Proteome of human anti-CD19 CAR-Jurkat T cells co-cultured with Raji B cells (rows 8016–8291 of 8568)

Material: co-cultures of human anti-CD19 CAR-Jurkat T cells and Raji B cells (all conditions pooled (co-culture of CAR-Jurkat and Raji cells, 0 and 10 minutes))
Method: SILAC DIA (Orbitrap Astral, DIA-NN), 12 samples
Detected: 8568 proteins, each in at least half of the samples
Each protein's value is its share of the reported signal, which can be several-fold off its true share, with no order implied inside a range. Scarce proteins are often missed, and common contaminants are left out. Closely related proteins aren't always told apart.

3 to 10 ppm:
ACBD7 – Acyl-CoA-binding domain-containing protein 7
AFAP1 – Actin filament-associated protein 1
ALPK1 – Alpha-protein kinase 1
ANKLE1 – Ankyrin repeat and LEM domain-containing protein 1
ANKRD36C – Ankyrin repeat domain-containing protein 36C
ANKS6 – Ankyrin repeat and SAM domain-containing protein 6
APH1A – Gamma-secretase subunit APH-1A
ARHGAP21 – Rho GTPase-activating protein 21
ARHGAP32 – Rho GTPase-activating protein 32
B4GALNT1 – Beta-1,4 N-acetylgalactosaminyltransferase 1
BACH1 – Transcription regulator protein BACH1
BCAS1 – Breast carcinoma-amplified sequence 1
BDP1 – Transcription factor TFIIIB component B'' homolog
BICRA – BRD4-interacting chromatin-remodeling complex-associated protein
BMPR1A – Bone morphogenetic protein receptor type-1A
BTG2 – Protein BTG2
C2orf68 – UPF0561 protein C2orf68
C5orf24 – UPF0461 protein C5orf24
CARD9 – Caspase recruitment domain-containing protein 9
CCDC102A – Coiled-coil domain-containing protein 102A
CCNB1IP1 – E3 ubiquitin-protein ligase CCNB1IP1
CD226 – CD226 antigen
CD4 – T-cell surface glycoprotein CD4
CDK18 – Cyclin-dependent kinase 18
CEP162 – Centrosomal protein of 162 kDa
CEP57L1 – Centrosomal protein CEP57L1
CEP70 – Centrosomal protein of 70 kDa
CES2 – Cocaine esterase
CPS1 – Carbamoyl-phosphate synthase [ammonia], mitochondrial
CRTC3 – CREB-regulated transcription coactivator 3
CSRP2 – Cysteine and glycine-rich protein 2
CYBRD1 – Plasma membrane ascorbate-dependent reductase CYBRD1
DDX60L – Probable ATP-dependent RNA helicase DDX60-like
DEAF1 – Deformed epidermal autoregulatory factor 1 homolog
DES – Desmin
DMTF1 – Cyclin-D-binding Myb-like transcription factor 1
DNAJC14 – DnaJ homolog subfamily C member 14
DOCK6 – Dedicator of cytokinesis protein 6
DYSF – Dysferlin
EFNB1 – Ephrin-B1
FAM78A – Protein FAM78A
FANCF – Fanconi anemia group F protein
FANCL – E3 ubiquitin-protein ligase FANCL
FBXL3 – F-box/LRR-repeat protein 3
FBXO25 – F-box only protein 25
FBXW2 – F-box/WD repeat-containing protein 2
FGD6 – FYVE, RhoGEF and PH domain-containing protein 6
FGGY – FGGY carbohydrate kinase domain-containing protein
FKTN – Ribitol-5-phosphate transferase FKTN
FOXO3B – Forkhead box protein O3B
FSTL1 – Follistatin-related protein 1
GARRE1 – Granule associated Rac and RHOG effector protein 1
GCH1 – GTP cyclohydrolase 1
GLCE – D-glucuronyl C5-epimerase
GORAB – RAB6-interacting golgin
GPAT3 – Glycerol-3-phosphate acyltransferase 3
GPATCH3 – G patch domain-containing protein 3
GPR183 – G-protein coupled receptor 183
GRK5 – G protein-coupled receptor kinase 5
GUCD1 – Protein GUCD1
HDAC10 – Polyamine deacetylase HDAC10
HELZ2 – 3'-5' exoribonuclease HELZ2
HID1 – Protein HID1
HOMER2 – Homer protein homolog 2
HSP90AA2P – Heat shock protein HSP 90-alpha A2
ICOSLG – ICOS ligand
IFT46 – Intraflagellar transport protein 46 homolog
IFT56 – Intraflagellar transport protein 56
INTS6L – Integrator complex subunit 6-like
ITM2B – Integral membrane protein 2B
JMJD7 – Bifunctional peptidase and (3S)-lysyl hydroxylase JMJD7
KIAA0586 – Protein TALPID3
KIF27 – Kinesin-like protein KIF27
KIRREL2 – Kin of IRRE-like protein 2
KLHL36 – Kelch-like protein 36
LDLRAP1 – Low density lipoprotein receptor adapter protein 1
LRFN1 – Leucine-rich repeat and fibronectin type III domain-containing protein 1
LRRCC1 – Leucine-rich repeat and coiled-coil domain-containing protein 1
LTBP1 – Latent-transforming growth factor beta-binding protein 1
MARCKS – Myristoylated alanine-rich C-kinase substrate
MB21D2 – Nucleotidyltransferase MB21D2
MBOAT2 – Membrane-bound glycerophospholipid O-acyltransferase 2
MBTPS1 – Membrane-bound transcription factor site-1 protease
MED29 – Mediator of RNA polymerase II transcription subunit 29
METTL22 – Methyltransferase-like protein 22
MFSD3 – Major facilitator superfamily domain-containing protein 3
MIB2 – E3 ubiquitin-protein ligase MIB2
MIGA1 – Mitoguardin 1
MKNK2 – MAP kinase-interacting serine/threonine-protein kinase 2
MLLT3 – Protein AF-9
MOSPD1 – Motile sperm domain-containing protein 1
MYPN – Myopalladin
NAB1 – NGFI-A-binding protein 1
NCKAP5L – Nck-associated protein 5-like
NCOA4 – Nuclear receptor coactivator 4
NDUFAF8 – NADH dehydrogenase [ubiquinone] 1 alpha subcomplex assembly factor 8
NPL – N-acetylneuraminate lyase
NR2F6 – Nuclear receptor subfamily 2 group F member 6
NUS1 – Dehydrodolichyl diphosphate synthase complex subunit NUS1
ODC1 – Ornithine decarboxylase
OTUD3 – OTU domain-containing protein 3
P4HTM – Transmembrane prolyl 4-hydroxylase
PALB2 – Partner and localizer of BRCA2
PCED1B – PC-esterase domain-containing protein 1B
PCNX3 – Pecanex-like protein 3
PLAUR – Urokinase plasminogen activator surface receptor
PLCL1 – Inactive phospholipase C-like protein 1
PLEKHB1 – Pleckstrin homology domain-containing family B member 1
PLPP4 – Phospholipid phosphatase 4
PMS2CL – Protein PMS2CL
POF1B – Protein POF1B
PPP1R3D – Protein phosphatase 1 regulatory subunit 3D
PRNP – Major prion protein
PROSER1 – Proline and serine-rich protein 1
PSRC1 – Proline/serine-rich coiled-coil protein 1
R3HDM2 – R3H domain-containing protein 2
RAB3IL1 – Guanine nucleotide exchange factor for Rab-3A
RADIL – Ras-associating and dilute domain-containing protein
RASSF1 – Ras association domain-containing protein 1
RBM18 – Probable RNA-binding protein 18
REEP2 – Receptor expression-enhancing protein 2
RHOB – Rho-related GTP-binding protein RhoB
RIMKLA – N-acetylaspartylglutamate synthase A
RNF141 – RING finger protein 141
RNF146 – E3 ubiquitin-protein ligase RNF146
RNPEPL1 – Aminopeptidase RNPEPL1
ROGDI – Protein rogdi homolog
RORC – Nuclear receptor ROR-gamma
RXYLT1 – Ribitol-5-phosphate xylosyltransferase 1
SCNM1 – Sodium channel modifier 1
SETDB2 – Histone-lysine N-methyltransferase SETDB2
SEZ6L2 – Seizure 6-like protein 2
SFMBT2 – Scm-like with four MBT domains protein 2
SH2D2A – SH2 domain-containing protein 2A
SHB – SH2 domain-containing adapter protein B
SIK2 – Serine/threonine-protein kinase SIK2
SLC29A3 – Equilibrative nucleoside transporter 3
SLC31A1 – High affinity copper uptake protein 1
SLC35E2B – Solute carrier family 35 member E2B
SLC66A2 – Solute carrier family 66 member 2
SLF1 – SMC5-SMC6 complex localization factor protein 1
SLF2 – SMC5-SMC6 complex localization factor protein 2
SMIM11 – Small integral membrane protein 11
SNRNP35 – U11/U12 small nuclear ribonucleoprotein 35 kDa protein
SNTB1 – Beta-1-syntrophin
SORBS2 – Sorbin and SH3 domain-containing protein 2
SOX12 – Transcription factor SOX-12
SP4 – Transcription factor Sp4
SPACA9 – Sperm acrosome-associated protein 9
SPATA2 – Spermatogenesis-associated protein 2
SPIB – Transcription factor Spi-B
SSX2IP – Afadin- and alpha-actinin-binding protein
STARD5 – StAR-related lipid transfer protein 5
STMN3 – Stathmin-3
SYN1 – Synapsin-1
SYNPO – Synaptopodin
TADA2A – Transcriptional adapter 2-alpha
TATDN2 – 3'-5' RNA nuclease TATDN2
TCEA2 – Transcription elongation factor A protein 2
TCEAL3 – Transcription elongation factor A protein-like 3
TECPR1 – Tectonin beta-propeller repeat-containing protein 1
TENT4A – Terminal nucleotidyltransferase 4A
TMEM59 – Transmembrane protein 59
TRAM2 – Translocating chain-associated membrane protein 2
TRIM55 – Tripartite motif-containing protein 55
TRIM62 – E3 ubiquitin-protein ligase TRIM62
TRIM8 – E3 ubiquitin-protein ligase TRIM8
TRMT44 – Probable tRNA (uracil-O(2)-)-methyltransferase
TSC22D1 – TSC22 domain family protein 1
TSPAN15 – Tetraspanin-15
TTC8 – Tetratricopeptide repeat protein 8
UBXN2A – UBX domain-containing protein 2A
UGCG – Ceramide glucosyltransferase
UVSSA – UV-stimulated scaffold protein A
VPS54 – Vacuolar protein sorting-associated protein 54
WASF3 – Actin-binding protein WASF3
WHR1 – Winged helix repair factor 1
XPA – DNA repair protein complementing XP-A cells
YBX2 – Y-box-binding protein 2
ZFP62 – Zinc finger protein 62 homolog
ZNF100 – Zinc finger protein 100
ZNF276 – Zinc finger protein 276
ZNF296 – Zinc finger protein 296
ZNF483 – Zinc finger protein 483
ZNF551 – Zinc finger protein 551
ZNF597 – Zinc finger protein 597
ZNF724 – Zinc finger protein 724
ZNF92 – Zinc finger protein 92
ZNHIT1 – Zinc finger HIT domain-containing protein 1

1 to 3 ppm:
ACY3 – N-acyl-aromatic-L-amino acid amidohydrolase (carboxylate-forming)
AFM – Afamin
AGPAT4 – 1-acyl-sn-glycerol-3-phosphate acyltransferase delta
ATL1 – Atlastin-1
ATP9A – Probable phospholipid-transporting ATPase IIA
ATPSCKMT – ATP synthase subunit C lysine N-methyltransferase
ATXN7L2 – Ataxin-7-like protein 2
BCDIN3D – RNA 5'-monophosphate methyltransferase
BCL2L12 – Bcl-2-like protein 12
BRWD3 – Bromodomain and WD repeat-containing protein 3
BTBD9 – BTB/POZ domain-containing protein 9
C15orf61 – Uncharacterized protein C15orf61
CCDC126 – Coiled-coil domain-containing protein 126
CD96 – T-cell surface protein tactile
CDKN2A – Tumor suppressor ARF
CDKN2D – Cyclin-dependent kinase 4 inhibitor D
CEP104 – Centrosomal protein of 104 kDa
CLSTN3 – Calsyntenin-3
CRYBG3 – Very large A-kinase anchor protein
DNAJC25 – DnaJ homolog subfamily C member 25
DYNC2LI1 – Cytoplasmic dynein 2 light intermediate chain 1
ENPP1 – Ectonucleotide pyrophosphatase/phosphodiesterase family member 1
FAM204A – Protein FAM204A
GALNT11 – Polypeptide N-acetylgalactosaminyltransferase 11
GPANK1 – G patch domain and ankyrin repeat-containing protein 1
HGFAC – Hepatocyte growth factor activator serine protease
IRX1 – Iroquois-class homeodomain protein IRX-1
JUP – Junction plakoglobin
KLHL9 – Kelch-like protein 9
LMTK2 – Serine/threonine-protein kinase LMTK2
LTO1 – Protein LTO1 homolog
MAGED4 – Melanoma-associated antigen D4
MAML1 – Mastermind-like protein 1
MBOAT1 – Membrane-bound glycerophospholipid O-acyltransferase 1
MCF2L – Guanine nucleotide exchange factor DBS
MEF2A – Myocyte-specific enhancer factor 2A
MGAT4B – Alpha-1,3-mannosyl-glycoprotein 4-beta-N-acetylglucosaminyltransferase B
MGLL – Monoglyceride lipase
MIER2 – Mesoderm induction early response protein 2
MPP7 – MAGUK p55 subfamily member 7
MSH5 – MutS protein homolog 5
MTHFD2L – Bifunctional methylenetetrahydrofolate dehydrogenase/cyclohydrolase 2, mitochondrial
MTMR8 – Phosphatidylinositol-3,5-bisphosphate 3-phosphatase MTMR8
MTSS2 – Protein MTSS 2
NDST1 – Bifunctional heparan sulfate N-deacetylase/N-sulfotransferase 1
NEIL2 – Endonuclease 8-like 2
PIGW – Glucosaminyl-phosphatidylinositol-acyltransferase PIGW
PIK3R3 – Phosphatidylinositol 3-kinase regulatory subunit gamma
PIP5K1C – Phosphatidylinositol 4-phosphate 5-kinase type-1 gamma
PPP1R12B – Protein phosphatase 1 regulatory subunit 12B
PRICKLE3 – Prickle planar cell polarity protein 3
RAB40C – Ras-related protein Rab-40C
RDH10 – Retinol dehydrogenase 10
REC8 – Meiotic recombination protein REC8 homolog
RNF144B – E3 ubiquitin-protein ligase RNF144B
RNF170 – E3 ubiquitin-protein ligase RNF170
SARAF – Store-operated calcium entry-associated regulatory factor
SESTD1 – SEC14 domain and spectrin repeat-containing protein 1
SHISA2 – Protein shisa-2 homolog
SIMC1 – SUMO-interacting motif-containing protein 1
SLC25A39 – Mitochondrial glutathione transporter SLC25A39
SLC29A2 – Equilibrative nucleoside transporter 2
SLC45A2 – Membrane-associated transporter protein
SMIM10L1 – Small integral membrane protein 10-like protein 1
SPRTN – DNA-dependent metalloprotease SPRTN
SRRD – SRR1-like protein
SULT1A2 – Sulfotransferase 1A2
SUMO3 – Small ubiquitin-related modifier 3
TAB3 – TGF-beta-activated kinase 1 and MAP3K7-binding protein 3
TBC1D12 – TBC1 domain family member 12
TBC1D8B – TBC1 domain family member 8B
TIMM8A – Mitochondrial import inner membrane translocase subunit Tim8 A
TMEM39B – Transmembrane protein 39B
TRIM3 – Tripartite motif-containing protein 3
TRIM46 – Tripartite motif-containing protein 46
TRMT12 – tRNA wybutosine-synthesizing protein 2 homolog
TRPS1 – Zinc finger transcription factor Trps1
TSNARE1 – t-SNARE domain-containing protein 1
TTC7B – Tetratricopeptide repeat protein 7B
UBL3 – Ubiquitin-like protein 3
ZBED3 – Zinc finger BED domain-containing protein 3
ZBTB39 – Zinc finger and BTB domain-containing protein 39
ZNF107 – Zinc finger protein 107
ZNF32 – Zinc finger protein 32
ZNF518B – Zinc finger protein 518B
ZNF76 – Zinc finger protein 76
ZNF805 – Zinc finger protein 805